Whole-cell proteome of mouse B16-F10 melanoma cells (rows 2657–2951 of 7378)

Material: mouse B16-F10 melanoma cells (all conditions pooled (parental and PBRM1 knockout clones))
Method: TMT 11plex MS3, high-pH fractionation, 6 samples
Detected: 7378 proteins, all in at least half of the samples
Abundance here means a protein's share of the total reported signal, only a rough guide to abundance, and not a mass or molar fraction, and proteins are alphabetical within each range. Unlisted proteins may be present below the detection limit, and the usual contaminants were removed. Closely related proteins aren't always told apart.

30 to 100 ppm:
symbol,description
Aaas,Aladin
Abcb6,ATP-binding cassette sub-family B member 6
Abr,Active breakpoint cluster region-related protein
Acp1,Low molecular weight phosphotyrosine protein phosphatase
Adam10,Disintegrin and metalloproteinase domain-containing protein 10
Add3,Gamma-adducin
Ado,2-aminoethanethiol dioxygenase
Afap1l2,Actin filament-associated protein 1-like 2
Aip,AH receptor-interacting protein
Akap8l,A-kinase anchor protein 8-like
Alad,Delta-aminolevulinic acid dehydratase
Aldoc,Fructose-bisphosphate aldolase C
Ap2s1,AP-2 complex subunit sigma
Aprt,Adenine phosphoribosyltransferase
Arap1,"Arf-GAP with Rho-GAP domain, ANK repeat and PH domain-containing protein 1"
Arih2,E3 ubiquitin-protein ligase ARIH2
Arpp19,cAMP-regulated phosphoprotein 19
Asrgl1,Isoaspartyl peptidase/L-asparaginase
Atp13a3,Polyamine-transporting ATPase 13A3
Atp5mc1,"ATP synthase F(0) complex subunit C1, mitochondrial"
Atp5mg,"ATP synthase F(0) complex subunit g, mitochondrial"
Atp6v0a2,V-type proton ATPase 116 kDa subunit a 2
Babam2,BRISC and BRCA1-A complex member 2
Baiap2l1,BAR/IMD domain-containing adapter protein 2-like 1
Bax,Apoptosis regulator BAX
Bccip,BRCA2 and CDKN1A-interacting protein
Bcl2l13,Bcl-2-like protein 13
Bcs1l,Mitochondrial chaperone BCS1
Bicd1,Protein bicaudal D homolog 1
Bles03,UPF0696 protein C11orf68 homolog
Brap,BRCA1-associated protein
Brd7,Bromodomain-containing protein 7
Bsg,Basigin
Calm2,Calmodulin-2
Camk1,Calcium/calmodulin-dependent protein kinase type 1
Cant1,Soluble calcium-activated nucleotidase 1
Cbx1,Chromobox protein homolog 1
Ccdc137,Coiled-coil domain-containing protein 137
Ccnb1,G2/mitotic-specific cyclin-B1
Ccnb2,G2/mitotic-specific cyclin-B2
Ccnl2,Cyclin-L2
Ccnt1,Cyclin-T1
Cd109,CD109 antigen
Cdk5rap3,CDK5 regulatory subunit-associated protein 3
Cdk9,Cyclin-dependent kinase 9
Chlsn,Cholesin
Chmp4b,Charged multivesicular body protein 4b
Chp1,Calcineurin B homologous protein 1
Chtf18,Chromosome transmission fidelity protein 18 homolog
Ciao1,Probable cytosolic iron-sulfur protein assembly protein CIAO1
Clcn5,H(+)/Cl(-) exchange transporter 5
Cmss1,Protein CMSS1
Cog5,Conserved oligomeric Golgi complex subunit 5
Col9a1,Collagen alpha-1(IX) chain
Commd6,COMM domain-containing protein 6
Coro1b,Coronin-1B
Cotl1,Coactosin-like protein
Cox14,Cytochrome c oxidase assembly protein COX14
Cox6c,Cytochrome c oxidase subunit 6C
Cstf1,Cleavage stimulation factor subunit 1
Ctps2,CTP synthase 2
Dab2ip,Disabled homolog 2-interacting protein
Dazap1,DAZ-associated protein 1
Ddx31,ATP-dependent DNA helicase DDX31
Ddx51,ATP-dependent RNA helicase DDX51
Ddx55,ATP-dependent RNA helicase DDX55
Dennd10,DENN domain-containing protein 10
Dlgap4,Disks large-associated protein 4
Dmxl2,DmX-like protein 2
Dnaaf5,Dynein axonemal assembly factor 5
Dnaja3,"DnaJ homolog subfamily A member 3, mitochondrial"
Dnmt3a,DNA (cytosine-5)-methyltransferase 3A
Dtd2,D-aminoacyl-tRNA deacylase 2
Dus3l,tRNA-dihydrouridine(47) synthase [NAD(P)(+)]-like
Edem3,ER degradation-enhancing alpha-mannosidase-like protein 3
Efhd2,EF-hand domain-containing protein D2
Ehbp1l1,EH domain-binding protein 1-like protein 1
Eif2b5,Translation initiation factor eIF2B subunit epsilon
Eif4a2,Eukaryotic initiation factor 4A-II
Eif4e2,Eukaryotic translation initiation factor 4E type 2
Elp6,Elongator complex protein 6
Emc10,ER membrane protein complex subunit 10
Emc3,ER membrane protein complex subunit 3
Ercc2,General transcription and DNA repair factor IIH helicase subunit XPD
Ercc3,General transcription and DNA repair factor IIH helicase/translocase subunit XPB
Ercc4,DNA repair endonuclease XPF
Ermp1,Endoplasmic reticulum metallopeptidase 1
Fdxr,"NADPH:adrenodoxin oxidoreductase, mitochondrial"
Focad,Focadhesin
Frg1,Protein FRG1
G6pc3,Glucose-6-phosphatase 3
Gdpd1,Lysophospholipase D GDPD1
Ggct,Gamma-glutamylcyclotransferase
Git1,ARF GTPase-activating protein GIT1
Glmn,Glomulin
Gng5,Guanine nucleotide-binding protein G(I)/G(S)/G(O) subunit gamma-5
Gpatch8,G patch domain-containing protein 8
Gramd4,GRAM domain-containing protein 4
Gsk3a,Glycogen synthase kinase-3 alpha
Gstm1,Glutathione S-transferase Mu 1
Gtf2f1,General transcription factor IIF subunit 1
Gtf3c5,General transcription factor 3C polypeptide 5
Hapln1,Hyaluronan and proteoglycan link protein 1
Haus1,HAUS augmin-like complex subunit 1
Hltf,Helicase-like transcription factor
Ints5,Integrator complex subunit 5
Ints8,Integrator complex subunit 8
Ipo11,Importin-11
Ireb2,Iron-responsive element-binding protein 2
Irf2bpl,Probable E3 ubiquitin-protein ligase IRF2BPL
Iscu,Iron-sulfur cluster assembly enzyme ISCU
Kat8,Histone acetyltransferase KAT8
Katnb1,Katanin p80 WD40 repeat-containing subunit B1
Kpna1,Importin subunit alpha-5
L2hgdh,"L-2-hydroxyglutarate dehydrogenase, mitochondrial"
Lactb,"Serine beta-lactamase-like protein LACTB, mitochondrial"
Lars2,"Probable leucine--tRNA ligase, mitochondrial"
Lclat1,Lysocardiolipin acyltransferase 1
Luc7l,Putative RNA-binding protein Luc7-like 1
M6pr,Cation-dependent mannose-6-phosphate receptor
Mak16,Protein MAK16 homolog
Man1b1,"Endoplasmic reticulum mannosyl-oligosaccharide 1,2-alpha-mannosidase"
Man2c1,Alpha-mannosidase 2C1
Map3k7,Mitogen-activated protein kinase kinase kinase 7
Marchf5,E3 ubiquitin-protein ligase MARCHF5
Mavs,Mitochondrial antiviral-signaling protein
Maz,Myc-associated zinc finger protein
Med28,Mediator of RNA polymerase II transcription subunit 28
Melk,Maternal embryonic leucine zipper kinase
Memo1,Protein MEMO1
Mgat5,"Alpha-1,6-mannosylglycoprotein 6-beta-N-acetylglucosaminyltransferase A"
Morc3,MORC family CW-type zinc finger protein 3
Morf4l1,Mortality factor 4-like protein 1
Mrpl16,Large ribosomal subunit protein uL16m
Mrps12,Small ribosomal subunit protein uS12m
Mtmr2,"Phosphatidylinositol-3,5-bisphosphate 3-phosphatase MTMR2"
Mtr,Methionine synthase
Ncdn,Neurochondrin
Nceh1,Neutral cholesterol ester hydrolase 1
Ndufa12,NADH dehydrogenase [ubiquinone] 1 alpha subcomplex subunit 12
Ndufc2,NADH dehydrogenase [ubiquinone] 1 subunit C2
Nexn,Nexilin
Nfic,Nuclear factor 1 C-type
Nip7,60S ribosome subunit biogenesis protein NIP7 homolog
Nisch,Nischarin
Noc4l,Nucleolar complex protein 4 homolog
Nom1,Nucleolar MIF4G domain-containing protein 1
Nosip,Nitric oxide synthase-interacting protein
Nr3c1,Glucocorticoid receptor
Nucks1,Nuclear ubiquitous casein and cyclin-dependent kinase substrate 1
Nudcd2,NudC domain-containing protein 2
Nup35,Nucleoporin NUP35
Nup58,Nucleoporin p58/p45
Osbpl1a,Oxysterol-binding protein-related protein 1
Otud4,OTU domain-containing protein 4
Oxsr1,Serine/threonine-protein kinase OSR1
Pam16,Mitochondrial import inner membrane translocase subunit TIM16
Pard3,Partitioning defective 3 homolog
Pbrm1,Protein polybromo-1
Pdhx,"Pyruvate dehydrogenase protein X component, mitochondrial"
Pdlim7,PDZ and LIM domain protein 7
Pea15,Astrocytic phosphoprotein PEA-15
Peg10,Retrotransposon-derived protein PEG10
Pex14,Peroxisomal membrane protein PEX14
Pgs1,"CDP-diacylglycerol--glycerol-3-phosphate 3-phosphatidyltransferase, mitochondrial"
Phactr4,Phosphatase and actin regulator 4
Phf10,PHD finger protein 10
Phf14,PHD finger protein 14
Phf6,PHD finger protein 6
Pip4p2,"Type 2 phosphatidylinositol 4,5-bisphosphate 4-phosphatase"
Pisd,"Phosphatidylserine decarboxylase proenzyme, mitochondrial"
Plekho1,Pleckstrin homology domain-containing family O member 1
Plin2,Perilipin-2
Plod3,Multifunctional procollagen lysine hydroxylase and glycosyltransferase LH3
Poldip2,Polymerase delta-interacting protein 2
Polr1e,DNA-directed RNA polymerase I subunit RPA49
Polr2e,"DNA-directed RNA polymerases I, II, and III subunit RPABC1"
Polr3c,DNA-directed RNA polymerase III subunit RPC3
Pon2,Serum paraoxonase/arylesterase 2
Ppan,Suppressor of SWI4 1 homolog
Ppic,Peptidyl-prolyl cis-trans isomerase C
Ppp4r3b,Serine/threonine-protein phosphatase 4 regulatory subunit 3B
Prepl,Prolyl endopeptidase-like
Prpf18,Pre-mRNA-splicing factor 18
Prps1,Ribose-phosphate pyrophosphokinase 1
Prune1,Exopolyphosphatase PRUNE1
Ptbp3,Polypyrimidine tract-binding protein 3
Ptpn2,Tyrosine-protein phosphatase non-receptor type 2
Ptpn21,Tyrosine-protein phosphatase non-receptor type 21
Rab21,Ras-related protein Rab-21
Rab23,Ras-related protein Rab-23
Rab33b,Ras-related protein Rab-33B
Rab35,Ras-related protein Rab-35
Rab5c,Ras-related protein Rab-5C
Rabl6,Rab-like protein 6
Ralbp1,RalA-binding protein 1
Rbbp4,Histone-binding protein RBBP4
Rbm20,RNA-binding protein 20
Rbm34,RNA-binding protein 34
Rbms2,"RNA-binding motif, single-stranded-interacting protein 2"
Rheb,GTP-binding protein Rheb
Riok1,Serine/threonine-protein kinase RIO1
Rnf2,E3 ubiquitin-protein ligase RING2
Rnf25,E3 ubiquitin-protein ligase RNF25
Rpa3,Replication protein A 14 kDa subunit
Rpl22l1,Ribosomal protein eL22-like 1
Rpp30,Ribonuclease P protein subunit p30
Rragc,Ras-related GTP-binding protein C
Sap130,Histone deacetylase complex subunit SAP130
Sar1b,Small COPII coat GTPase SAR1B
Sbf1,Myotubularin-related protein 5
Selenbp1,Methanethiol oxidase
Senp3,Sentrin-specific protease 3
Senp7,Sentrin-specific protease 7
Sepsecs,O-phosphoseryl-tRNA(Sec) selenium transferase
Septin8,Septin-8
Setd2,Histone-lysine N-methyltransferase SETD2
Sh3bgrl,Adapter Sh3bgrl
Sh3bp1,SH3 domain-binding protein 1
Sh3glb1,Endophilin-B1
Sh3pxd2a,SH3 and PX domain-containing protein 2A
Shcbp1,SHC SH2 domain-binding protein 1
Slain2,SLAIN motif-containing protein 2
Slc33a1,Acetyl-coenzyme A transporter 1
Smarcb1,SWI/SNF-related matrix-associated actin-dependent regulator of chromatin subfamily B member 1
Smpd2,Sphingomyelin phosphodiesterase 2
Snrpg,Small nuclear ribonucleoprotein G
Snx12,Sorting nexin-12
Snx8,Sorting nexin-8
Snx9,Sorting nexin-9
Sorbs3,Vinexin
Sos1,Son of sevenless homolog 1
Sp1,Transcription factor Sp1
Srp14,Signal recognition particle 14 kDa protein
Srsf10,Serine/arginine-rich splicing factor 10
Srsf2,Serine/arginine-rich splicing factor 2
Srsf9,Serine/arginine-rich splicing factor 9
Ssbp1,"Single-stranded DNA-binding protein, mitochondrial"
Ssr4,Translocon-associated protein subunit delta
Stat6,Signal transducer and transcription activator 6
Stx12,Syntaxin-12
Stx4,Syntaxin-4
Sun1,SUN domain-containing protein 1
Suz12,Polycomb protein Suz12
Tasor,Protein TASOR
Tasor2,Protein TASOR 2
Tbca,Tubulin-specific chaperone A
Tbcc,Tubulin-specific chaperone C
Tbl1xr1,F-box-like/WD repeat-containing protein TBL1XR1
Tdp1,Tyrosyl-DNA phosphodiesterase 1
Tdrd7,Tudor domain-containing protein 7
Telo2,Telomere length regulation protein TEL2 homolog
Tgoln1,Trans-Golgi network integral membrane protein 1
Tial1,Nucleolysin TIAR
Timm13,Mitochondrial import inner membrane translocase subunit Tim13
Tlk2,Serine/threonine-protein kinase tousled-like 2
Tma16,Translation machinery-associated protein 16
Tmem109,Voltage-gated monoatomic cation channel TMEM109
Tmem245,Transmembrane protein 245
Tmem33,Transmembrane protein 33
Tmx4,Thioredoxin-related transmembrane protein 4
Tpm3,Tropomyosin alpha-3 chain
Tradd,Tumor necrosis factor receptor type 1-associated DEATH domain protein
Trmt10a,tRNA methyltransferase 10 homolog A
Tulp3,Tubby-related protein 3
Twf2,Twinfilin-2
Txnl4a,Thioredoxin-like protein 4A
U2af1,Splicing factor U2AF 35 kDa subunit
Ube2c,Ubiquitin-conjugating enzyme E2 C
Ube4a,Ubiquitin conjugation factor E4 A
Ubl4a,Ubiquitin-like protein 4A
Ubqln2,Ubiquilin-2
Ubxn7,UBX domain-containing protein 7
Ufm1,Ubiquitin-fold modifier 1
Usp1,Ubiquitin carboxyl-terminal hydrolase 1
Vamp7,Vesicle-associated membrane protein 7
Vamp8,Vesicle-associated membrane protein 8
Vps51,Vacuolar protein sorting-associated protein 51 homolog
Vps8,Vacuolar protein sorting-associated protein 8 homolog
Wdr44,WD repeat-containing protein 44
Wdr7,WD repeat-containing protein 7
Wdr70,WD repeat-containing protein 70
Wdr76,WD repeat-containing protein 76
Wrnip1,ATPase WRNIP1
Xpo4,Exportin-4
Xrcc1,DNA repair protein XRCC1
Ythdf2,YTH domain-containing family protein 2
Ythdf3,YTH domain-containing family protein 3
Znf281,Zinc finger protein 281
Znf326,DBIRD complex subunit ZNF326
Znf622,Cytoplasmic 60S subunit biogenesis factor ZNF622
Zng1,Zinc-regulated GTPase metalloprotein activator 1
Znhit6,Box C/D snoRNA protein 1
Zranb2,Zinc finger Ran-binding domain-containing protein 2
Zwint,Outer kinetochore KNL1 complex subunit ZWINT